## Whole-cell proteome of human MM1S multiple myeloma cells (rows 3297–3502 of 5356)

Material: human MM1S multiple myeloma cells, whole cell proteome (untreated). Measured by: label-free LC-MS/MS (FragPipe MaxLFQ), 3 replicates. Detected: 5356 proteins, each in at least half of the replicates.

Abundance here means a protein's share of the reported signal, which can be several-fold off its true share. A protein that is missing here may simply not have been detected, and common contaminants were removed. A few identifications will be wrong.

{"gene": "MIOS", "description": "GATOR2 complex protein MIOS", "share (ppm)": 40, "detected in": "3/3"}
{"gene": "ISCA2", "description": "Iron-sulfur cluster assembly 2 homolog, mitochondrial", "share (ppm)": 40, "detected in": "3/3"}
{"gene": "EXOSC4", "description": "Exosome complex component RRP41", "share (ppm)": 40, "detected in": "3/3"}
{"gene": "POLE3", "description": "DNA polymerase epsilon subunit 3", "share (ppm)": 40, "detected in": "3/3"}
{"gene": "VPS33B", "description": "Vacuolar protein sorting-associated protein 33B", "share (ppm)": 39, "detected in": "3/3"}
{"gene": "NCF2", "description": "Neutrophil cytosol factor 2", "share (ppm)": 39, "detected in": "3/3"}
{"gene": "STAT3", "description": "Signal transducer and activator of transcription 3", "share (ppm)": 39, "detected in": "3/3"}
{"gene": "TERF2", "description": "Telomeric repeat-binding factor 2", "share (ppm)": 39, "detected in": "3/3"}
{"gene": "ANKZF1", "description": "tRNA endonuclease ANKZF1", "share (ppm)": 39, "detected in": "3/3"}
{"gene": "ACYP2", "description": "Acylphosphatase-2", "share (ppm)": 39, "detected in": "3/3"}
{"gene": "POGZ", "description": "Pogo transposable element with ZNF domain", "share (ppm)": 39, "detected in": "3/3"}
{"gene": "GOPC", "description": "Golgi-associated PDZ and coiled-coil motif-containing protein", "share (ppm)": 39, "detected in": "3/3"}
{"gene": "ZC3H4", "description": "Zinc finger CCCH domain-containing protein 4", "share (ppm)": 39, "detected in": "3/3"}
{"gene": "INTS14", "description": "Integrator complex subunit 14", "share (ppm)": 39, "detected in": "3/3"}
{"gene": "LSR", "description": "Lipolysis-stimulated lipoprotein receptor", "share (ppm)": 39, "detected in": "3/3"}
{"gene": "DOHH", "description": "Deoxyhypusine hydroxylase", "share (ppm)": 39, "detected in": "3/3"}
{"gene": "ARL6IP1", "description": "ADP-ribosylation factor-like protein 6-interacting protein 1", "share (ppm)": 39, "detected in": "3/3"}
{"gene": "FAAH", "description": "Fatty-acid amide hydrolase 1", "share (ppm)": 39, "detected in": "3/3"}
{"gene": "RBM26", "description": "RNA-binding protein 26", "share (ppm)": 39, "detected in": "3/3"}
{"gene": "MT-ND4", "description": "NADH-ubiquinone oxidoreductase chain 4", "share (ppm)": 39, "detected in": "3/3"}
{"gene": "DDX41", "description": "Probable ATP-dependent RNA helicase DDX41", "share (ppm)": 39, "detected in": "3/3"}
{"gene": "STON2", "description": "Stonin-2", "share (ppm)": 39, "detected in": "3/3"}
{"gene": "QRICH1", "description": "Transcriptional regulator QRICH1", "share (ppm)": 39, "detected in": "3/3"}
{"gene": "SRGAP2", "description": "SLIT-ROBO Rho GTPase-activating protein 2", "share (ppm)": 39, "detected in": "3/3"}
{"gene": "TRAPPC11", "description": "Trafficking protein particle complex subunit 11", "share (ppm)": 39, "detected in": "3/3"}
{"gene": "SRGN", "description": "Serglycin", "share (ppm)": 39, "detected in": "2/3"}
{"gene": "TBK1", "description": "Serine/threonine-protein kinase TBK1", "share (ppm)": 39, "detected in": "3/3"}
{"gene": "NUDT1", "description": "Oxidized purine nucleoside triphosphate hydrolase", "share (ppm)": 39, "detected in": "3/3"}
{"gene": "SPATS2L", "description": "SPATS2-like protein", "share (ppm)": 39, "detected in": "3/3"}
{"gene": "SAP30BP", "description": "SAP30-binding protein", "share (ppm)": 39, "detected in": "3/3"}
{"gene": "SH3BP1", "description": "SH3 domain-binding protein 1", "share (ppm)": 39, "detected in": "3/3"}
{"gene": "YTHDC2", "description": "3'-5' RNA helicase YTHDC2", "share (ppm)": 39, "detected in": "3/3"}
{"gene": "RAB23", "description": "Ras-related protein Rab-23", "share (ppm)": 39, "detected in": "3/3"}
{"gene": "DDX56", "description": "Probable ATP-dependent RNA helicase DDX56", "share (ppm)": 39, "detected in": "3/3"}
{"gene": "RAP1A", "description": "Ras-related protein Rap-1A", "share (ppm)": 39, "detected in": "3/3"}
{"gene": "FRMD8", "description": "FERM domain-containing protein 8", "share (ppm)": 39, "detected in": "3/3"}
{"gene": "RARS2", "description": "Probable arginine--tRNA ligase, mitochondrial", "share (ppm)": 39, "detected in": "3/3"}
{"gene": "NT5E", "description": "5'-nucleotidase", "share (ppm)": 39, "detected in": "3/3"}
{"gene": "TBC1D17", "description": "TBC1 domain family member 17", "share (ppm)": 39, "detected in": "3/3"}
{"gene": "UBAC1", "description": "Ubiquitin-associated domain-containing protein 1", "share (ppm)": 39, "detected in": "3/3"}
{"gene": "ARID3B", "description": "AT-rich interactive domain-containing protein 3B", "share (ppm)": 39, "detected in": "3/3"}
{"gene": "KYAT1", "description": "Kynurenine--oxoglutarate transaminase 1", "share (ppm)": 39, "detected in": "3/3"}
{"gene": "TXLNG", "description": "Gamma-taxilin", "share (ppm)": 39, "detected in": "3/3"}
{"gene": "DENND3", "description": "DENN domain-containing protein 3", "share (ppm)": 39, "detected in": "2/3"}
{"gene": "TFB2M", "description": "Dimethyladenosine transferase 2, mitochondrial", "share (ppm)": 39, "detected in": "3/3"}
{"gene": "ARSA", "description": "Arylsulfatase A", "share (ppm)": 39, "detected in": "3/3"}
{"gene": "RMND5A", "description": "E3 ubiquitin-protein transferase RMND5A", "share (ppm)": 39, "detected in": "3/3"}
{"gene": "SPNS1", "description": "Protein spinster homolog 1", "share (ppm)": 39, "detected in": "3/3"}
{"gene": "EHHADH", "description": "Peroxisomal bifunctional enzyme", "share (ppm)": 39, "detected in": "3/3"}
{"gene": "UTP20", "description": "Small subunit processome component 20 homolog", "share (ppm)": 39, "detected in": "3/3"}
{"gene": "DPYD", "description": "Dihydropyrimidine dehydrogenase [NADP(+)]", "share (ppm)": 39, "detected in": "3/3"}
{"gene": "NFKBIB", "description": "NF-kappa-B inhibitor beta", "share (ppm)": 39, "detected in": "3/3"}
{"gene": "SNX27", "description": "Sorting nexin-27", "share (ppm)": 39, "detected in": "3/3"}
{"gene": "LRWD1", "description": "Leucine-rich repeat and WD repeat-containing protein 1", "share (ppm)": 39, "detected in": "3/3"}
{"gene": "KRI1", "description": "Protein KRI1 homolog", "share (ppm)": 39, "detected in": "3/3"}
{"gene": "CCDC22", "description": "Coiled-coil domain-containing protein 22", "share (ppm)": 39, "detected in": "3/3"}
{"gene": "DDX49", "description": "Probable ATP-dependent RNA helicase DDX49", "share (ppm)": 39, "detected in": "3/3"}
{"gene": "IRAK4", "description": "Interleukin-1 receptor-associated kinase 4", "share (ppm)": 39, "detected in": "3/3"}
{"gene": "BCL10", "description": "B-cell lymphoma/leukemia 10", "share (ppm)": 39, "detected in": "3/3"}
{"gene": "TYW3", "description": "tRNA wybutosine-synthesizing protein 3 homolog", "share (ppm)": 39, "detected in": "3/3"}
{"gene": "LRSAM1", "description": "E3 ubiquitin-protein ligase LRSAM1", "share (ppm)": 39, "detected in": "3/3"}
{"gene": "HGS", "description": "Hepatocyte growth factor-regulated tyrosine kinase substrate", "share (ppm)": 39, "detected in": "3/3"}
{"gene": "SREK1", "description": "Splicing regulatory glutamine/lysine-rich protein 1", "share (ppm)": 39, "detected in": "3/3"}
{"gene": "NUDT8", "description": "Mitochondrial coenzyme A diphosphatase NUDT8", "share (ppm)": 39, "detected in": "3/3"}
{"gene": "BLOC1S1", "description": "Biogenesis of lysosome-related organelles complex 1 subunit 1", "share (ppm)": 39, "detected in": "3/3"}
{"gene": "NLN", "description": "Neurolysin, mitochondrial", "share (ppm)": 39, "detected in": "3/3"}
{"gene": "SPAG9", "description": "C-Jun-amino-terminal kinase-interacting protein 4", "share (ppm)": 38, "detected in": "3/3"}
{"gene": "SH2B2", "description": "SH2B adapter protein 2", "share (ppm)": 38, "detected in": "3/3"}
{"gene": "NDUFA7", "description": "NADH dehydrogenase [ubiquinone] 1 alpha subcomplex subunit 7", "share (ppm)": 38, "detected in": "3/3"}
{"gene": "PARG", "description": "Poly(ADP-ribose) glycohydrolase", "share (ppm)": 38, "detected in": "3/3"}
{"gene": "VPS13A", "description": "Intermembrane lipid transfer protein VPS13A", "share (ppm)": 38, "detected in": "3/3"}
{"gene": "CLASP1", "description": "CLIP-associating protein 1", "share (ppm)": 38, "detected in": "3/3"}
{"gene": "PHKA1", "description": "Phosphorylase b kinase regulatory subunit alpha, skeletal muscle isoform", "share (ppm)": 38, "detected in": "3/3"}
{"gene": "NCK1", "description": "SH2/SH3 adapter protein NCK1", "share (ppm)": 38, "detected in": "3/3"}
{"gene": "SPG21", "description": "Maspardin", "share (ppm)": 38, "detected in": "3/3"}
{"gene": "YIPF3", "description": "Protein YIPF3", "share (ppm)": 38, "detected in": "3/3"}
{"gene": "VAT1", "description": "Synaptic vesicle membrane protein VAT-1 homolog", "share (ppm)": 38, "detected in": "3/3"}
{"gene": "EXOSC5", "description": "Exosome complex component RRP46", "share (ppm)": 38, "detected in": "3/3"}
{"gene": "ERI3", "description": "ERI1 exoribonuclease 3", "share (ppm)": 38, "detected in": "3/3"}
{"gene": "NDUFV3", "description": "NADH dehydrogenase [ubiquinone] flavoprotein 3, mitochondrial", "share (ppm)": 38, "detected in": "3/3"}
{"gene": "SMARCAL1", "description": "SWI/SNF-related matrix-associated actin-dependent regulator of chromatin subfamily A-like protein 1", "share (ppm)": 38, "detected in": "2/3"}
{"gene": "PIP4K2C", "description": "Phosphatidylinositol 5-phosphate 4-kinase type-2 gamma", "share (ppm)": 38, "detected in": "3/3"}
{"gene": "CDK14", "description": "Cyclin-dependent kinase 14", "share (ppm)": 38, "detected in": "3/3"}
{"gene": "NDE1", "description": "Nuclear distribution protein nudE homolog 1", "share (ppm)": 38, "detected in": "3/3"}
{"gene": "GALNT1", "description": "Polypeptide N-acetylgalactosaminyltransferase 1", "share (ppm)": 38, "detected in": "3/3"}
{"gene": "NTPCR", "description": "Cancer-related nucleoside-triphosphatase", "share (ppm)": 38, "detected in": "3/3"}
{"gene": "SLC27A4", "description": "Long-chain fatty acid transport protein 4", "share (ppm)": 38, "detected in": "3/3"}
{"gene": "MRPS21", "description": "Small ribosomal subunit protein bS21m", "share (ppm)": 38, "detected in": "3/3"}
{"gene": "PHKG2", "description": "Phosphorylase b kinase gamma catalytic chain, liver/testis isoform", "share (ppm)": 38, "detected in": "3/3"}
{"gene": "ZBP1", "description": "Z-DNA-binding protein 1", "share (ppm)": 38, "detected in": "3/3"}
{"gene": "UPF3B", "description": "Regulator of nonsense transcripts 3B", "share (ppm)": 38, "detected in": "3/3"}
{"gene": "NHLRC2", "description": "NHL repeat-containing protein 2", "share (ppm)": 38, "detected in": "3/3"}
{"gene": "PRKAB1", "description": "5'-AMP-activated protein kinase subunit beta-1", "share (ppm)": 38, "detected in": "3/3"}
{"gene": "CCR10", "description": "C-C chemokine receptor type 10", "share (ppm)": 38, "detected in": "3/3"}
{"gene": "ARAP1", "description": "Arf-GAP with Rho-GAP domain, ANK repeat and PH domain-containing protein 1", "share (ppm)": 38, "detected in": "3/3"}
{"gene": "ALDH3A2", "description": "Aldehyde dehydrogenase family 3 member A2", "share (ppm)": 38, "detected in": "3/3"}
{"gene": "ANO6", "description": "Anoctamin-6", "share (ppm)": 38, "detected in": "3/3"}
{"gene": "STAT6", "description": "Signal transducer and activator of transcription 6", "share (ppm)": 38, "detected in": "3/3"}
{"gene": "UBL7", "description": "Ubiquitin-like protein 7", "share (ppm)": 38, "detected in": "3/3"}
{"gene": "NBAS", "description": "NBAS subunit of NRZ tethering complex", "share (ppm)": 38, "detected in": "3/3"}
{"gene": "HSPB1", "description": "Heat shock protein beta-1", "share (ppm)": 38, "detected in": "3/3"}
{"gene": "WASH3P", "description": "Putative WAS protein family homolog 3", "share (ppm)": 38, "detected in": "3/3"}
{"gene": "RWDD4", "description": "RWD domain-containing protein 4", "share (ppm)": 38, "detected in": "3/3"}
{"gene": "EXOC5", "description": "Exocyst complex component 5", "share (ppm)": 38, "detected in": "3/3"}
{"gene": "UTP6", "description": "U3 small nucleolar RNA-associated protein 6 homolog", "share (ppm)": 38, "detected in": "3/3"}
{"gene": "SEPTIN10", "description": "Septin-10", "share (ppm)": 38, "detected in": "3/3"}
{"gene": "LSM14B", "description": "Protein LSM14 homolog B", "share (ppm)": 38, "detected in": "3/3"}
{"gene": "NOL8", "description": "Nucleolar protein 8", "share (ppm)": 38, "detected in": "3/3"}
{"gene": "SNTB2", "description": "Beta-2-syntrophin", "share (ppm)": 38, "detected in": "3/3"}
{"gene": "TAPT1", "description": "Transmembrane anterior posterior transformation protein 1 homolog", "share (ppm)": 38, "detected in": "3/3"}
{"gene": "CADPS2", "description": "Calcium-dependent secretion activator 2", "share (ppm)": 38, "detected in": "3/3"}
{"gene": "TBPL1", "description": "TATA box-binding protein-like 1", "share (ppm)": 38, "detected in": "2/3"}
{"gene": "INPPL1", "description": "Phosphatidylinositol 3,4,5-trisphosphate 5-phosphatase 2", "share (ppm)": 38, "detected in": "3/3"}
{"gene": "PLCG1", "description": "1-phosphatidylinositol 4,5-bisphosphate phosphodiesterase gamma-1", "share (ppm)": 38, "detected in": "3/3"}
{"gene": "CBR3", "description": "Carbonyl reductase [NADPH] 3", "share (ppm)": 38, "detected in": "3/3"}
{"gene": "POLR1E", "description": "DNA-directed RNA polymerase I subunit RPA49", "share (ppm)": 38, "detected in": "3/3"}
{"gene": "BCL2L11", "description": "Bcl-2-like protein 11", "share (ppm)": 38, "detected in": "3/3"}
{"gene": "LGALS3", "description": "Galectin-3", "share (ppm)": 37, "detected in": "3/3"}
{"gene": "POLR1G", "description": "DNA-directed RNA polymerase I subunit RPA34", "share (ppm)": 37, "detected in": "3/3"}
{"gene": "CCDC97", "description": "Coiled-coil domain-containing protein 97", "share (ppm)": 37, "detected in": "3/3"}
{"gene": "NDC1", "description": "Nucleoporin NDC1", "share (ppm)": 37, "detected in": "3/3"}
{"gene": "GIT2", "description": "ARF GTPase-activating protein GIT2", "share (ppm)": 37, "detected in": "3/3"}
{"gene": "ISG20L2", "description": "Interferon-stimulated 20 kDa exonuclease-like 2", "share (ppm)": 37, "detected in": "3/3"}
{"gene": "RHOT1", "description": "Mitochondrial Rho GTPase 1", "share (ppm)": 37, "detected in": "3/3"}
{"gene": "BLOC1S4", "description": "Biogenesis of lysosome-related organelles complex 1 subunit 4", "share (ppm)": 37, "detected in": "3/3"}
{"gene": "CRTC2", "description": "CREB-regulated transcription coactivator 2", "share (ppm)": 37, "detected in": "3/3"}
{"gene": "TFB1M", "description": "Dimethyladenosine transferase 1, mitochondrial", "share (ppm)": 37, "detected in": "3/3"}
{"gene": "PAAF1", "description": "Proteasomal ATPase-associated factor 1", "share (ppm)": 37, "detected in": "3/3"}
{"gene": "ELOA", "description": "Elongin-A", "share (ppm)": 37, "detected in": "3/3"}
{"gene": "LIN7C", "description": "Protein lin-7 homolog C", "share (ppm)": 37, "detected in": "3/3"}
{"gene": "WIPI2", "description": "WD repeat domain phosphoinositide-interacting protein 2", "share (ppm)": 37, "detected in": "3/3"}
{"gene": "TMEM126B", "description": "Complex I assembly factor TMEM126B, mitochondrial", "share (ppm)": 37, "detected in": "3/3"}
{"gene": "TRIP12", "description": "E3 ubiquitin-protein ligase TRIP12", "share (ppm)": 37, "detected in": "3/3"}
{"gene": "AAMP", "description": "Angio-associated migratory cell protein", "share (ppm)": 37, "detected in": "3/3"}
{"gene": "FUNDC2", "description": "FUN14 domain-containing protein 2", "share (ppm)": 37, "detected in": "2/3"}
{"gene": "TBC1D23", "description": "TBC1 domain family member 23", "share (ppm)": 37, "detected in": "3/3"}
{"gene": "UXT", "description": "Protein UXT", "share (ppm)": 37, "detected in": "3/3"}
{"gene": "TMEM147", "description": "BOS complex subunit TMEM147", "share (ppm)": 37, "detected in": "3/3"}
{"gene": "USP47", "description": "Ubiquitin carboxyl-terminal hydrolase 47", "share (ppm)": 37, "detected in": "3/3"}
{"gene": "STK38", "description": "Serine/threonine-protein kinase 38", "share (ppm)": 37, "detected in": "3/3"}
{"gene": "MTCH1", "description": "Mitochondrial carrier homolog 1", "share (ppm)": 37, "detected in": "3/3"}
{"gene": "AP1S1", "description": "AP-1 complex subunit sigma-1A", "share (ppm)": 37, "detected in": "2/3"}
{"gene": "MZT1", "description": "Mitotic-spindle organizing protein 1", "share (ppm)": 37, "detected in": "3/3"}
{"gene": "ARHGAP10", "description": "Rho GTPase-activating protein 10", "share (ppm)": 37, "detected in": "3/3"}
{"gene": "NOP14", "description": "Nucleolar protein 14", "share (ppm)": 37, "detected in": "3/3"}
{"gene": "GATD1", "description": "Glutamine amidotransferase-like class 1 domain-containing protein 1", "share (ppm)": 37, "detected in": "3/3"}
{"gene": "TRRAP", "description": "Transformation/transcription domain-associated protein", "share (ppm)": 37, "detected in": "3/3"}
{"gene": "CTCF", "description": "Transcriptional repressor CTCF", "share (ppm)": 37, "detected in": "3/3"}
{"gene": "NAT1", "description": "Arylamine N-acetyltransferase 1", "share (ppm)": 37, "detected in": "3/3"}
{"gene": "ZC3HC1", "description": "Zinc finger C3HC-type protein 1", "share (ppm)": 37, "detected in": "3/3"}
{"gene": "C19orf25", "description": "UPF0449 protein C19orf25", "share (ppm)": 37, "detected in": "3/3"}
{"gene": "POP1", "description": "Ribonucleases P/MRP protein subunit POP1", "share (ppm)": 37, "detected in": "3/3"}
{"gene": "EXOC6B", "description": "Exocyst complex component 6B", "share (ppm)": 37, "detected in": "3/3"}
{"gene": "PCCA", "description": "Propionyl-CoA carboxylase alpha chain, mitochondrial", "share (ppm)": 37, "detected in": "3/3"}
{"gene": "TOE1", "description": "Target of EGR1 protein 1", "share (ppm)": 37, "detected in": "3/3"}
{"gene": "UTP25", "description": "U3 small nucleolar RNA-associated protein 25 homolog", "share (ppm)": 37, "detected in": "3/3"}
{"gene": "PEX14", "description": "Peroxisomal membrane protein PEX14", "share (ppm)": 37, "detected in": "3/3"}
{"gene": "GMFB", "description": "Glia maturation factor beta", "share (ppm)": 37, "detected in": "3/3"}
{"gene": "CDK9", "description": "Cyclin-dependent kinase 9", "share (ppm)": 37, "detected in": "3/3"}
{"gene": "SLC35E1", "description": "Solute carrier family 35 member E1", "share (ppm)": 37, "detected in": "3/3"}
{"gene": "SLC4A1AP", "description": "Kanadaptin", "share (ppm)": 37, "detected in": "3/3"}
{"gene": "UBE4B", "description": "Ubiquitin conjugation factor E4 B", "share (ppm)": 37, "detected in": "3/3"}
{"gene": "ABCC1", "description": "Multidrug resistance-associated protein 1", "share (ppm)": 37, "detected in": "3/3"}
{"gene": "MPRIP", "description": "Myosin phosphatase Rho-interacting protein", "share (ppm)": 37, "detected in": "3/3"}
{"gene": "COIL", "description": "Coilin", "share (ppm)": 37, "detected in": "3/3"}
{"gene": "PLXNA1", "description": "Plexin-A1", "share (ppm)": 37, "detected in": "3/3"}
{"gene": "CCNA2", "description": "Cyclin-A2", "share (ppm)": 37, "detected in": "3/3"}
{"gene": "C8orf33", "description": "UPF0488 protein C8orf33", "share (ppm)": 37, "detected in": "3/3"}
{"gene": "ALG8", "description": "Dolichyl pyrophosphate Glc1Man9GlcNAc2 alpha-1,3-glucosyltransferase", "share (ppm)": 37, "detected in": "3/3"}
{"gene": "DNM3", "description": "Dynamin-3", "share (ppm)": 37, "detected in": "3/3"}
{"gene": "SLTM", "description": "SAFB-like transcription modulator", "share (ppm)": 37, "detected in": "3/3"}
{"gene": "TCIRG1", "description": "V-type proton ATPase 116 kDa subunit a 3", "share (ppm)": 37, "detected in": "3/3"}
{"gene": "KDM3B", "description": "Lysine-specific demethylase 3B", "share (ppm)": 37, "detected in": "3/3"}
{"gene": "SBF1", "description": "Myotubularin-related protein 5", "share (ppm)": 37, "detected in": "3/3"}
{"gene": "MACROD1", "description": "ADP-ribose glycohydrolase MACROD1", "share (ppm)": 37, "detected in": "3/3"}
{"gene": "TRAPPC8", "description": "Trafficking protein particle complex subunit 8", "share (ppm)": 37, "detected in": "3/3"}
{"gene": "NFYA", "description": "Nuclear transcription factor Y subunit alpha", "share (ppm)": 37, "detected in": "2/3"}
{"gene": "SMIM12", "description": "Small integral membrane protein 12", "share (ppm)": 37, "detected in": "3/3"}
{"gene": "CACTIN", "description": "Splicing factor Cactin", "share (ppm)": 37, "detected in": "3/3"}
{"gene": "GNB4", "description": "Guanine nucleotide-binding protein subunit beta-4", "share (ppm)": 37, "detected in": "3/3"}
{"gene": "OSBPL3", "description": "Oxysterol-binding protein-related protein 3", "share (ppm)": 37, "detected in": "3/3"}
{"gene": "XPC", "description": "DNA repair protein complementing XP-C cells", "share (ppm)": 37, "detected in": "3/3"}
{"gene": "MGAT2", "description": "Alpha-1,6-mannosyl-glycoprotein 2-beta-N-acetylglucosaminyltransferase", "share (ppm)": 37, "detected in": "3/3"}
{"gene": "C2orf49", "description": "Ashwin", "share (ppm)": 37, "detected in": "3/3"}
{"gene": "CLIC5", "description": "Chloride intracellular channel protein 5", "share (ppm)": 37, "detected in": "2/3"}
{"gene": "DLG1", "description": "Disks large homolog 1", "share (ppm)": 37, "detected in": "3/3"}
{"gene": "NFYC", "description": "Nuclear transcription factor Y subunit gamma", "share (ppm)": 37, "detected in": "3/3"}
{"gene": "NFIL3", "description": "Nuclear factor interleukin-3-regulated protein", "share (ppm)": 37, "detected in": "3/3"}
{"gene": "IFRD2", "description": "Interferon-related developmental regulator 2", "share (ppm)": 37, "detected in": "3/3"}
{"gene": "Q6ZSR9", "description": "Uncharacterized protein FLJ45252", "share (ppm)": 37, "detected in": "3/3"}
{"gene": "STAMBP", "description": "STAM-binding protein", "share (ppm)": 37, "detected in": "3/3"}
{"gene": "LANCL2", "description": "LanC-like protein 2", "share (ppm)": 36, "detected in": "3/3"}
{"gene": "SELENOO", "description": "Protein adenylyltransferase SelO, mitochondrial", "share (ppm)": 36, "detected in": "3/3"}
{"gene": "MAP2K7", "description": "Dual specificity mitogen-activated protein kinase kinase 7", "share (ppm)": 36, "detected in": "3/3"}
{"gene": "LIMS1", "description": "LIM and senescent cell antigen-like-containing domain protein 1", "share (ppm)": 36, "detected in": "3/3"}
{"gene": "CCDC50", "description": "Coiled-coil domain-containing protein 50", "share (ppm)": 36, "detected in": "3/3"}
{"gene": "DPH1", "description": "2-(3-amino-3-carboxypropyl)histidine synthase subunit 1", "share (ppm)": 36, "detected in": "3/3"}
{"gene": "GPR89A", "description": "Golgi pH regulator A", "share (ppm)": 36, "detected in": "3/3"}
{"gene": "MRPL33", "description": "Large ribosomal subunit protein bL33m", "share (ppm)": 36, "detected in": "3/3"}
{"gene": "VIRMA", "description": "Protein virilizer homolog", "share (ppm)": 36, "detected in": "3/3"}
{"gene": "SLC39A10", "description": "Zinc transporter ZIP10", "share (ppm)": 36, "detected in": "3/3"}
{"gene": "PDK3", "description": "[Pyruvate dehydrogenase (acetyl-transferring)] kinase isozyme 3, mitochondrial", "share (ppm)": 36, "detected in": "3/3"}
{"gene": "RNF181", "description": "E3 ubiquitin-protein ligase RNF181", "share (ppm)": 36, "detected in": "3/3"}
{"gene": "PACS1", "description": "Phosphofurin acidic cluster sorting protein 1", "share (ppm)": 36, "detected in": "3/3"}
{"gene": "PTEN", "description": "Phosphatidylinositol 3,4,5-trisphosphate 3-phosphatase and dual-specificity protein phosphatase PTEN", "share (ppm)": 36, "detected in": "3/3"}
{"gene": "NRF1", "description": "Nuclear respiratory factor 1", "share (ppm)": 36, "detected in": "3/3"}